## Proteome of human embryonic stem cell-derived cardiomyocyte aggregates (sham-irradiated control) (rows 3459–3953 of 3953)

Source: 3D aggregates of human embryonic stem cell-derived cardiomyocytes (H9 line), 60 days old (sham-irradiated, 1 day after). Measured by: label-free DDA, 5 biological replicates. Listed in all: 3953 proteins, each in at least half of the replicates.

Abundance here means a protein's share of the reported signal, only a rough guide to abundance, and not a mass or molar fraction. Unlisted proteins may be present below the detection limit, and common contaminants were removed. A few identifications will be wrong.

| Rank | Gene | Abundance (ppm) | Detected in |
| --- | --- | --- | --- |
| 3459 | CRYM | 5.7 | 5/5 |
| 3460 | COG7 | 5.7 | 5/5 |
| 3461 | NCKIPSD | 5.7 | 5/5 |
| 3462 | IFIT5 | 5.7 | 5/5 |
| 3463 | HIF1AN | 5.7 | 5/5 |
| 3464 | SLC39A10 | 5.7 | 4/5 |
| 3465 | STRIP1 | 5.7 | 5/5 |
| 3466 | AGPAT4 | 5.6 | 5/5 |
| 3467 | PTPMT1 | 5.6 | 5/5 |
| 3468 | RFC2 | 5.6 | 5/5 |
| 3469 | ITPRIP | 5.6 | 5/5 |
| 3470 | TCEAL1 | 5.6 | 4/5 |
| 3471 | GRIPAP1 | 5.6 | 5/5 |
| 3472 | EMC3 | 5.6 | 5/5 |
| 3473 | CNBP | 5.6 | 5/5 |
| 3474 | DAPK3 | 5.6 | 5/5 |
| 3475 | CERS6 | 5.6 | 5/5 |
| 3476 | CHGA | 5.5 | 5/5 |
| 3477 | ZCCHC8 | 5.5 | 5/5 |
| 3478 | KIAA2013 | 5.5 | 5/5 |
| 3479 | LIMS4 | 5.5 | 5/5 |
| 3480 | AP1S1 | 5.5 | 5/5 |
| 3481 | NELFE | 5.5 | 4/5 |
| 3482 | LIMA1 | 5.5 | 5/5 |
| 3483 | MYCBP | 5.5 | 4/5 |
| 3484 | ITGA2 | 5.5 | 5/5 |
| 3485 | PHF5A | 5.5 | 4/5 |
| 3486 | TCF25 | 5.4 | 5/5 |
| 3487 | LRRFIP2 | 5.4 | 5/5 |
| 3488 | FCSK | 5.4 | 5/5 |
| 3489 | DNAAF5 | 5.4 | 5/5 |
| 3490 | DNMT3A | 5.4 | 5/5 |
| 3491 | ZNF22 | 5.4 | 5/5 |
| 3492 | OSTF1 | 5.4 | 4/5 |
| 3493 | ERLEC1 | 5.4 | 5/5 |
| 3494 | SGCB | 5.4 | 5/5 |
| 3495 | ATL2 | 5.3 | 5/5 |
| 3496 | IDUA | 5.3 | 5/5 |
| 3497 | ALDH1A3 | 5.3 | 5/5 |
| 3498 | DNAJC2 | 5.3 | 5/5 |
| 3499 | SCAF4 | 5.3 | 5/5 |
| 3500 | CDH11 | 5.3 | 5/5 |
| 3501 | UBAC1 | 5.3 | 4/5 |
| 3502 | UFSP2 | 5.3 | 5/5 |
| 3503 | URM1 | 5.3 | 4/5 |
| 3504 | MRPL37 | 5.3 | 5/5 |
| 3505 | MRPL49 | 5.3 | 4/5 |
| 3506 | ZFP36L1 | 5.3 | 5/5 |
| 3507 | VPS50 | 5.2 | 5/5 |
| 3508 | NECAP2 | 5.2 | 4/5 |
| 3509 | DGAT1 | 5.2 | 5/5 |
| 3510 | STX17 | 5.2 | 5/5 |
| 3511 | TRAPPC6B | 5.2 | 5/5 |
| 3512 | TRIP12 | 5.2 | 5/5 |
| 3513 | GOLPH3 | 5.2 | 5/5 |
| 3514 | PIGT | 5.2 | 5/5 |
| 3515 | TOR1A | 5.2 | 5/5 |
| 3516 | PAF1 | 5.2 | 5/5 |
| 3517 | TAOK1 | 5.2 | 5/5 |
| 3518 | FDFT1 | 5.1 | 5/5 |
| 3519 | TFPI2 | 5.1 | 5/5 |
| 3520 | MAP2 | 5.1 | 4/5 |
| 3521 | GSK3A | 5.1 | 5/5 |
| 3522 | ACOX2 | 5.1 | 5/5 |
| 3523 | KCMF1 | 5.1 | 4/5 |
| 3524 | EXOSC8 | 5.1 | 5/5 |
| 3525 | KAT7 | 5.1 | 5/5 |
| 3526 | SPPL2A | 5.1 | 5/5 |
| 3527 | MZT2B | 5 | 4/5 |
| 3528 | ODR4 | 5 | 5/5 |
| 3529 | SLC41A3 | 5 | 5/5 |
| 3530 | ARMCX3 | 5 | 5/5 |
| 3531 | SNCG | 5 | 4/5 |
| 3532 | LRRC41 | 5 | 5/5 |
| 3533 | CRNKL1 | 5 | 5/5 |
| 3534 | MCAT | 5 | 5/5 |
| 3535 | NFKB1 | 5 | 5/5 |
| 3536 | UPF2 | 5 | 5/5 |
| 3537 | STOM | 5 | 5/5 |
| 3538 | HDAC3 | 5 | 5/5 |
| 3539 | SNAPIN | 4.9 | 4/5 |
| 3540 | CPS1 | 4.9 | 5/5 |
| 3541 | ALG9 | 4.9 | 5/5 |
| 3542 | TRIM63 | 4.9 | 5/5 |
| 3543 | MSH3 | 4.9 | 5/5 |
| 3544 | PQBP1 | 4.9 | 4/5 |
| 3545 | SCG2 | 4.9 | 5/5 |
| 3546 | NEMF | 4.9 | 5/5 |
| 3547 | ZNF346 | 4.9 | 5/5 |
| 3548 | FKBP15 | 4.9 | 5/5 |
| 3549 | LLGL2 | 4.9 | 5/5 |
| 3550 | DCX | 4.9 | 5/5 |
| 3551 | POMGNT2 | 4.9 | 5/5 |
| 3552 | PPP1R12C | 4.9 | 4/5 |
| 3553 | RPRD1A | 4.8 | 4/5 |
| 3554 | GXYLT1 | 4.8 | 5/5 |
| 3555 | EIF4G3 | 4.8 | 5/5 |
| 3556 | UBQLN4 | 4.8 | 5/5 |
| 3557 | MGMT | 4.8 | 5/5 |
| 3558 | NUBPL | 4.8 | 5/5 |
| 3559 | THBD | 4.8 | 5/5 |
| 3560 | STK38 | 4.8 | 5/5 |
| 3561 | COLGALT2 | 4.8 | 5/5 |
| 3562 | TAX1BP3 | 4.8 | 4/5 |
| 3563 | ZNF428 | 4.8 | 4/5 |
| 3564 | GAS6 | 4.7 | 5/5 |
| 3565 | MFAP1 | 4.7 | 4/5 |
| 3566 | ADA | 4.7 | 5/5 |
| 3567 | PPP1R13L | 4.7 | 4/5 |
| 3568 | STBD1 | 4.7 | 5/5 |
| 3569 | PVR | 4.7 | 4/5 |
| 3570 | PPP6R2 | 4.7 | 5/5 |
| 3571 | ABCB6 | 4.7 | 5/5 |
| 3572 | DPF3 | 4.7 | 4/5 |
| 3573 | MRRF | 4.7 | 5/5 |
| 3574 | YTHDF2 | 4.7 | 5/5 |
| 3575 | TOR1AIP2 | 4.7 | 5/5 |
| 3576 | ACP3 | 4.7 | 5/5 |
| 3577 | IPO8 | 4.7 | 5/5 |
| 3578 | TAB2 | 4.6 | 4/5 |
| 3579 | PDE3A | 4.6 | 5/5 |
| 3580 | PTGR3 | 4.6 | 5/5 |
| 3581 | RPL7L1 | 4.6 | 5/5 |
| 3582 | RAP2B | 4.6 | 5/5 |
| 3583 | TPBG | 4.6 | 5/5 |
| 3584 | COG1 | 4.6 | 5/5 |
| 3585 | FOCAD | 4.6 | 5/5 |
| 3586 | CROCC | 4.6 | 5/5 |
| 3587 | NOSIP | 4.6 | 5/5 |
| 3588 | NEFL | 4.6 | 5/5 |
| 3589 | VWA1 | 4.6 | 5/5 |
| 3590 | PGPEP1 | 4.6 | 5/5 |
| 3591 | GLYR1 | 4.6 | 5/5 |
| 3592 | PTPRD | 4.5 | 5/5 |
| 3593 | SMNDC1 | 4.5 | 5/5 |
| 3594 | KCT2 | 4.5 | 5/5 |
| 3595 | NUFIP2 | 4.5 | 5/5 |
| 3596 | GTF2B | 4.5 | 5/5 |
| 3597 | SRR | 4.5 | 5/5 |
| 3598 | LGALSL | 4.5 | 5/5 |
| 3599 | MAD1L1 | 4.4 | 3/5 |
| 3600 | SNX17 | 4.4 | 5/5 |
| 3601 | CRYBA2 | 4.4 | 4/5 |
| 3602 | DEGS1 | 4.4 | 5/5 |
| 3603 | WDR33 | 4.4 | 5/5 |
| 3604 | PDCD11 | 4.4 | 5/5 |
| 3605 | ARHGAP28 | 4.4 | 5/5 |
| 3606 | SENP3 | 4.4 | 5/5 |
| 3607 | UNC13D | 4.4 | 5/5 |
| 3608 | TPPP3 | 4.4 | 4/5 |
| 3609 | FBXO21 | 4.4 | 5/5 |
| 3610 | MTMR2 | 4.3 | 5/5 |
| 3611 | PRRC2A | 4.3 | 4/5 |
| 3612 | MRPL40 | 4.3 | 5/5 |
| 3613 | ADAM9 | 4.3 | 5/5 |
| 3614 | SWAP70 | 4.3 | 4/5 |
| 3615 | PTRHD1 | 4.3 | 4/5 |
| 3616 | NAA35 | 4.3 | 5/5 |
| 3617 | ZC3H18 | 4.3 | 4/5 |
| 3618 | SPIN1 | 4.3 | 4/5 |
| 3619 | RAB3D | 4.3 | 5/5 |
| 3620 | YARS2 | 4.2 | 5/5 |
| 3621 | DHRS7B | 4.2 | 5/5 |
| 3622 | CDC34 | 4.2 | 5/5 |
| 3623 | PPIP5K2 | 4.2 | 5/5 |
| 3624 | RABEP2 | 4.2 | 5/5 |
| 3625 | DCK | 4.2 | 5/5 |
| 3626 | MRPL24 | 4.2 | 5/5 |
| 3627 | SGCE | 4.2 | 5/5 |
| 3628 | MAN1A2 | 4.2 | 5/5 |
| 3629 | DNAAF10 | 4.2 | 5/5 |
| 3630 | COG4 | 4.2 | 5/5 |
| 3631 | LAMTOR2 | 4.2 | 5/5 |
| 3632 | EXOSC3 | 4.2 | 5/5 |
| 3633 | SCUBE3 | 4.2 | 5/5 |
| 3634 | EMILIN2 | 4.2 | 5/5 |
| 3635 | SUMF2 | 4.2 | 5/5 |
| 3636 | JPT2 | 4.2 | 4/5 |
| 3637 | PRKCD | 4.1 | 5/5 |
| 3638 | CYP20A1 | 4.1 | 5/5 |
| 3639 | BNIP3 | 4.1 | 5/5 |
| 3640 | TMEM164 | 4.1 | 5/5 |
| 3641 | PDE4D | 4.1 | 5/5 |
| 3642 | ATXN2 | 4.1 | 5/5 |
| 3643 | ITM2B | 4.1 | 5/5 |
| 3644 | ATG9A | 4.1 | 5/5 |
| 3645 | POLD1 | 4.1 | 5/5 |
| 3646 | PI4K2A | 4.1 | 5/5 |
| 3647 | PHC2 | 4.1 | 5/5 |
| 3648 | FKBP14 | 4 | 4/5 |
| 3649 | NME3 | 4 | 5/5 |
| 3650 | LPCAT2 | 4 | 5/5 |
| 3651 | OTULIN | 4 | 5/5 |
| 3652 | RAP2A | 4 | 5/5 |
| 3653 | CHGB | 4 | 4/5 |
| 3654 | EPCAM | 4 | 5/5 |
| 3655 | DCAF7 | 4 | 5/5 |
| 3656 | DVL3 | 4 | 4/5 |
| 3657 | MALT1 | 4 | 5/5 |
| 3658 | VIRMA | 4 | 5/5 |
| 3659 | RMND1 | 4 | 5/5 |
| 3660 | MRPL22 | 3.9 | 5/5 |
| 3661 | DDX39A | 3.9 | 5/5 |
| 3662 | LBH | 3.9 | 4/5 |
| 3663 | CDC42EP1 | 3.9 | 4/5 |
| 3664 | COG5 | 3.9 | 5/5 |
| 3665 | ATP1A2 | 3.9 | 5/5 |
| 3666 | ATP11A | 3.9 | 5/5 |
| 3667 | CWC27 | 3.9 | 4/5 |
| 3668 | TECPR2 | 3.9 | 5/5 |
| 3669 | PKN1 | 3.8 | 5/5 |
| 3670 | HHATL | 3.8 | 5/5 |
| 3671 | NUP35 | 3.8 | 5/5 |
| 3672 | UFM1 | 3.8 | 3/5 |
| 3673 | MVB12A | 3.8 | 4/5 |
| 3674 | RAB4B | 3.8 | 5/5 |
| 3675 | NUDT12 | 3.7 | 5/5 |
| 3676 | ELAC2 | 3.7 | 5/5 |
| 3677 | MBD3 | 3.7 | 5/5 |
| 3678 | DIP2B | 3.7 | 5/5 |
| 3679 | AHCTF1 | 3.7 | 5/5 |
| 3680 | UBE2Q1 | 3.7 | 5/5 |
| 3681 | COMMD7 | 3.7 | 5/5 |
| 3682 | PTPN1 | 3.7 | 5/5 |
| 3683 | HGF | 3.7 | 4/5 |
| 3684 | CHST14 | 3.7 | 5/5 |
| 3685 | RNF40 | 3.7 | 4/5 |
| 3686 | HYCC1 | 3.7 | 5/5 |
| 3687 | NPM3 | 3.7 | 4/5 |
| 3688 | RABAC1 | 3.6 | 5/5 |
| 3689 | DIMT1 | 3.6 | 5/5 |
| 3690 | ZC3H4 | 3.6 | 5/5 |
| 3691 | B3GAT3 | 3.6 | 5/5 |
| 3692 | DIS3L2 | 3.6 | 5/5 |
| 3693 | MYOZ1 | 3.6 | 4/5 |
| 3694 | TXNDC9 | 3.6 | 4/5 |
| 3695 | RP2 | 3.6 | 5/5 |
| 3696 | C5orf22 | 3.6 | 5/5 |
| 3697 | SHPK | 3.6 | 5/5 |
| 3698 | CDC23 | 3.6 | 5/5 |
| 3699 | MAP3K7 | 3.6 | 4/5 |
| 3700 | NOP9 | 3.6 | 5/5 |
| 3701 | SERPING1 | 3.6 | 5/5 |
| 3702 | CCDC12 | 3.5 | 4/5 |
| 3703 | ERGIC2 | 3.5 | 4/5 |
| 3704 | SLC4A4 | 3.5 | 5/5 |
| 3705 | BAIAP2 | 3.5 | 4/5 |
| 3706 | ARIH2 | 3.5 | 4/5 |
| 3707 | RBM27 | 3.5 | 4/5 |
| 3708 | TRMT1L | 3.5 | 5/5 |
| 3709 | FUT11 | 3.5 | 4/5 |
| 3710 | FLAD1 | 3.5 | 5/5 |
| 3711 | LARS2 | 3.5 | 4/5 |
| 3712 | ASL | 3.4 | 5/5 |
| 3713 | UBR3 | 3.4 | 5/5 |
| 3714 | USP48 | 3.4 | 5/5 |
| 3715 | PPFIA1 | 3.4 | 4/5 |
| 3716 | TRIM2 | 3.4 | 4/5 |
| 3717 | METTL16 | 3.4 | 5/5 |
| 3718 | DNAJB2 | 3.4 | 5/5 |
| 3719 | DPY30 | 3.4 | 4/5 |
| 3720 | SMYD3 | 3.3 | 5/5 |
| 3721 | IGFBP7 | 3.3 | 4/5 |
| 3722 | NCBP3 | 3.3 | 4/5 |
| 3723 | ZMYND8 | 3.3 | 5/5 |
| 3724 | ARMC8 | 3.3 | 5/5 |
| 3725 | PTBP3 | 3.3 | 5/5 |
| 3726 | HMBS | 3.3 | 4/5 |
| 3727 | WASF3 | 3.3 | 5/5 |
| 3728 | GPM6A | 3.2 | 5/5 |
| 3729 | JMJD7 | 3.2 | 5/5 |
| 3730 | SULF2 | 3.2 | 5/5 |
| 3731 | CNOT7 | 3.2 | 5/5 |
| 3732 | PELO | 3.2 | 4/5 |
| 3733 | BAG1 | 3.2 | 4/5 |
| 3734 | PIH1D1 | 3.2 | 4/5 |
| 3735 | STAG1 | 3.2 | 4/5 |
| 3736 | NUP58 | 3.2 | 5/5 |
| 3737 | SLC4A1AP | 3.2 | 4/5 |
| 3738 | WDR11 | 3.2 | 5/5 |
| 3739 | PIP4K2A | 3.1 | 5/5 |
| 3740 | STC2 | 3.1 | 4/5 |
| 3741 | FRG1 | 3.1 | 4/5 |
| 3742 | GCLM | 3.1 | 5/5 |
| 3743 | AUP1 | 3.1 | 5/5 |
| 3744 | ERCC1 | 3.1 | 5/5 |
| 3745 | FBXO2 | 3.1 | 4/5 |
| 3746 | STON1 | 3.1 | 4/5 |
| 3747 | PIK3R4 | 3 | 5/5 |
| 3748 | MEMO1 | 3 | 5/5 |
| 3749 | SLC35B2 | 3 | 5/5 |
| 3750 | CCDC43 | 3 | 5/5 |
| 3751 | SCRN3 | 3 | 4/5 |
| 3752 | RALGAPB | 3 | 4/5 |
| 3753 | TXN2 | 3 | 4/5 |
| 3754 | RAB28 | 3 | 3/5 |
| 3755 | SREK1 | 3 | 4/5 |
| 3756 | PDE12 | 3 | 4/5 |
| 3757 | MORC3 | 3 | 5/5 |
| 3758 | IGF1R | 3 | 5/5 |
| 3759 | NDUFAF2 | 2.9 | 4/5 |
| 3760 | RHOQ | 2.9 | 5/5 |
| 3761 | NHP2 | 2.9 | 4/5 |
| 3762 | PLEKHA2 | 2.9 | 5/5 |
| 3763 | GAK | 2.9 | 5/5 |
| 3764 | TSPAN14 | 2.9 | 3/5 |
| 3765 | PIK3R1 | 2.9 | 4/5 |
| 3766 | CTCF | 2.9 | 4/5 |
| 3767 | DOCK1 | 2.8 | 5/5 |
| 3768 | C12orf57 | 2.8 | 4/5 |
| 3769 | STX16 | 2.8 | 5/5 |
| 3770 | PKHD1L1 | 2.8 | 5/5 |
| 3771 | CHCHD4 | 2.8 | 4/5 |
| 3772 | RTF2 | 2.8 | 4/5 |
| 3773 | MAP4K5 | 2.8 | 5/5 |
| 3774 | SORBS1 | 2.8 | 4/5 |
| 3775 | BUD31 | 2.8 | 5/5 |
| 3776 | CHN1 | 2.8 | 4/5 |
| 3777 | MAK16 | 2.7 | 4/5 |
| 3778 | FBXL18 | 2.7 | 4/5 |
| 3779 | MID1 | 2.7 | 5/5 |
| 3780 | RING1 | 2.7 | 4/5 |
| 3781 | KIDINS220 | 2.7 | 5/5 |
| 3782 | CCZ1B | 2.7 | 5/5 |
| 3783 | PYCARD | 2.7 | 5/5 |
| 3784 | BMP5 | 2.6 | 3/5 |
| 3785 | C1orf198 | 2.6 | 4/5 |
| 3786 | HCN4 | 2.6 | 4/5 |
| 3787 | TBX20 | 2.6 | 4/5 |
| 3788 | APPL2 | 2.6 | 4/5 |
| 3789 | MRPL30 | 2.6 | 5/5 |
| 3790 | IMPACT | 2.6 | 5/5 |
| 3791 | WDR70 | 2.5 | 4/5 |
| 3792 | KDELR2 | 2.5 | 5/5 |
| 3793 | INPP1 | 2.5 | 4/5 |
| 3794 | PARVB | 2.5 | 5/5 |
| 3795 | ATP1B2 | 2.5 | 5/5 |
| 3796 | ECSIT | 2.5 | 5/5 |
| 3797 | FAM234A | 2.5 | 5/5 |
| 3798 | TERF2IP | 2.5 | 4/5 |
| 3799 | MYLK | 2.5 | 5/5 |
| 3800 | HAAO | 2.5 | 5/5 |
| 3801 | APBB1 | 2.5 | 4/5 |
| 3802 | CLEC11A | 2.5 | 4/5 |
| 3803 | SCD | 2.4 | 4/5 |
| 3804 | AFG2A | 2.4 | 5/5 |
| 3805 | COL16A1 | 2.4 | 5/5 |
| 3806 | DBH | 2.4 | 4/5 |
| 3807 | EIF4E2 | 2.4 | 4/5 |
| 3808 | NUP37 | 2.4 | 5/5 |
| 3809 | SLAIN2 | 2.4 | 4/5 |
| 3810 | RBM5 | 2.4 | 3/5 |
| 3811 | SHC1 | 2.4 | 5/5 |
| 3812 | ALG12 | 2.4 | 5/5 |
| 3813 | GADD45GIP1 | 2.4 | 5/5 |
| 3814 | COL11A1 | 2.4 | 4/5 |
| 3815 | RNASEH2B | 2.3 | 5/5 |
| 3816 | CD63 | 2.3 | 4/5 |
| 3817 | ABI3BP | 2.3 | 5/5 |
| 3818 | NDRG4 | 2.3 | 4/5 |
| 3819 | RBBP5 | 2.3 | 5/5 |
| 3820 | MICALL1 | 2.3 | 5/5 |
| 3821 | RBM20 | 2.3 | 4/5 |
| 3822 | EPS8L2 | 2.3 | 5/5 |
| 3823 | SLC34A2 | 2.3 | 5/5 |
| 3824 | MYL11 | 2.3 | 4/5 |
| 3825 | ELAPOR2 | 2.3 | 5/5 |
| 3826 | RRP9 | 2.2 | 5/5 |
| 3827 | STX8 | 2.2 | 4/5 |
| 3828 | BRD4 | 2.2 | 5/5 |
| 3829 | RPS6KA1 | 2.2 | 5/5 |
| 3830 | EPS8L1 | 2.2 | 5/5 |
| 3831 | PTPRA | 2.2 | 5/5 |
| 3832 | KIAA1143 | 2.2 | 5/5 |
| 3833 | UBE2E2 | 2.2 | 5/5 |
| 3834 | TLE3 | 2.2 | 4/5 |
| 3835 | SMARCD2 | 2.2 | 5/5 |
| 3836 | BAK1 | 2.2 | 5/5 |
| 3837 | SAT2 | 2.1 | 5/5 |
| 3838 | FAM169A | 2.1 | 5/5 |
| 3839 | BARGIN | 2.1 | 5/5 |
| 3840 | PLCD1 | 2.1 | 5/5 |
| 3841 | BRD3 | 2.1 | 4/5 |
| 3842 | CDC16 | 2.1 | 5/5 |
| 3843 | UBE3C | 2.1 | 5/5 |
| 3844 | GJA1 | 2 | 4/5 |
| 3845 | CRELD2 | 2 | 4/5 |
| 3846 | STK4 | 2 | 4/5 |
| 3847 | CARMIL1 | 2 | 5/5 |
| 3848 | HAL | 2 | 4/5 |
| 3849 | ASCC2 | 1.9 | 5/5 |
| 3850 | ZC3H11A | 1.9 | 5/5 |
| 3851 | APAF1 | 1.9 | 4/5 |
| 3852 | EPS8 | 1.9 | 4/5 |
| 3853 | SMTNL2 | 1.9 | 4/5 |
| 3854 | ARHGEF40 | 1.9 | 5/5 |
| 3855 | KLHL22 | 1.9 | 4/5 |
| 3856 | CRISPLD2 | 1.9 | 5/5 |
| 3857 | BAG5 | 1.8 | 5/5 |
| 3858 | PIAS1 | 1.8 | 4/5 |
| 3859 | TM9SF1 | 1.8 | 5/5 |
| 3860 | TH | 1.8 | 4/5 |
| 3861 | CFH | 1.8 | 4/5 |
| 3862 | PCM1 | 1.8 | 4/5 |
| 3863 | SMG9 | 1.8 | 3/5 |
| 3864 | CCDC8 | 1.8 | 4/5 |
| 3865 | ASAP3 | 1.8 | 4/5 |
| 3866 | CWF19L1 | 1.8 | 5/5 |
| 3867 | MAN2A1 | 1.8 | 5/5 |
| 3868 | ABCB10 | 1.7 | 5/5 |
| 3869 | USP8 | 1.7 | 4/5 |
| 3870 | ACSS1 | 1.7 | 3/5 |
| 3871 | MDC1 | 1.7 | 4/5 |
| 3872 | PES1 | 1.7 | 4/5 |
| 3873 | MCMBP | 1.7 | 5/5 |
| 3874 | THBS4 | 1.7 | 4/5 |
| 3875 | BYSL | 1.7 | 5/5 |
| 3876 | TTC5 | 1.7 | 5/5 |
| 3877 | IVL | 1.7 | 4/5 |
| 3878 | ZC3HC1 | 1.7 | 4/5 |
| 3879 | CLDN5 | 1.7 | 3/5 |
| 3880 | SIK3 | 1.6 | 3/5 |
| 3881 | MAP1A | 1.6 | 3/5 |
| 3882 | NFS1 | 1.6 | 5/5 |
| 3883 | SPEG | 1.6 | 4/5 |
| 3884 | PDPK1 | 1.6 | 4/5 |
| 3885 | HEATR6 | 1.6 | 5/5 |
| 3886 | ADAMTSL4 | 1.6 | 4/5 |
| 3887 | ENDOG | 1.6 | 4/5 |
| 3888 | PRELP | 1.6 | 5/5 |
| 3889 | CYP4X1 | 1.6 | 5/5 |
| 3890 | METTL17 | 1.6 | 4/5 |
| 3891 | SCFD2 | 1.5 | 5/5 |
| 3892 | ARHGAP35 | 1.5 | 5/5 |
| 3893 | PLA2G2A | 1.5 | 3/5 |
| 3894 | LCP1 | 1.5 | 5/5 |
| 3895 | LPCAT4 | 1.4 | 4/5 |
| 3896 | SPARCL1 | 1.4 | 4/5 |
| 3897 | DST | 1.4 | 5/5 |
| 3898 | CCDC50 | 1.4 | 4/5 |
| 3899 | DSG2 | 1.4 | 4/5 |
| 3900 | CNTN1 | 1.4 | 5/5 |
| 3901 | XAB2 | 1.4 | 3/5 |
| 3902 | TRIO | 1.4 | 4/5 |
| 3903 | RABGEF1 | 1.4 | 3/5 |
| 3904 | TXNDC15 | 1.3 | 3/5 |
| 3905 | RBM22 | 1.3 | 5/5 |
| 3906 | NUB1 | 1.3 | 5/5 |
| 3907 | GAS1 | 1.3 | 5/5 |
| 3908 | INTS14 | 1.3 | 5/5 |
| 3909 | EXOSC10 | 1.3 | 3/5 |
| 3910 | COQ3 | 1.3 | 3/5 |
| 3911 | STIM1 | 1.3 | 4/5 |
| 3912 | BRMS1L | 1.3 | 4/5 |
| 3913 | CASP1 | 1.3 | 4/5 |
| 3914 | SLC17A5 | 1.3 | 5/5 |
| 3915 | TRIP13 | 1.2 | 4/5 |
| 3916 | ADAMTS12 | 1.2 | 4/5 |
| 3917 | THOC3 | 1.2 | 3/5 |
| 3918 | SCAI | 1.2 | 5/5 |
| 3919 | TNNT3 | 1.2 | 3/5 |
| 3920 | CACNA2D1 | 1.1 | 3/5 |
| 3921 | TSPAN9 | 1.1 | 5/5 |
| 3922 | COL11A2 | 1.1 | 5/5 |
| 3923 | FAHD2B | 1.1 | 3/5 |
| 3924 | IGSF3 | 1.1 | 3/5 |
| 3925 | DDX47 | 1.1 | 5/5 |
| 3926 | COMTD1 | 1.1 | 5/5 |
| 3927 | ESM1 | 1.1 | 4/5 |
| 3928 | GFPT2 | 1 | 5/5 |
| 3929 | ERCC4 | 1 | 5/5 |
| 3930 | B4GAT1 | 1 | 5/5 |
| 3931 | INTS1 | 1 | 4/5 |
| 3932 | MOCS3 | 0.99 | 3/5 |
| 3933 | ORC3 | 0.98 | 4/5 |
| 3934 | BCAR1 | 0.92 | 5/5 |
| 3935 | PENK | 0.87 | 3/5 |
| 3936 | RRS1 | 0.84 | 5/5 |
| 3937 | GGA3 | 0.82 | 4/5 |
| 3938 | HSBP1 | 0.82 | 4/5 |
| 3939 | CASP7 | 0.81 | 4/5 |
| 3940 | NCAPG | 0.78 | 5/5 |
| 3941 | RCOR3 | 0.76 | 4/5 |
| 3942 | PGK2 | 0.74 | 4/5 |
| 3943 | DNAJC19 | 0.72 | 3/5 |
| 3944 | CACNA2D2 | 0.72 | 3/5 |
| 3945 | ZMYM2 | 0.69 | 3/5 |
| 3946 | VPS8 | 0.57 | 3/5 |
| 3947 | ATP7A | 0.52 | 3/5 |
| 3948 | GPKOW | 0.49 | 3/5 |
| 3949 | GMPR | 0.43 | 3/5 |
| 3950 | ADAMTS7 | 0.42 | 4/5 |
| 3951 | NEFM | 0.39 | 3/5 |
| 3952 | SMPD3 | 0.37 | 5/5 |
| 3953 | SAMD4B | 0.3 | 5/5 |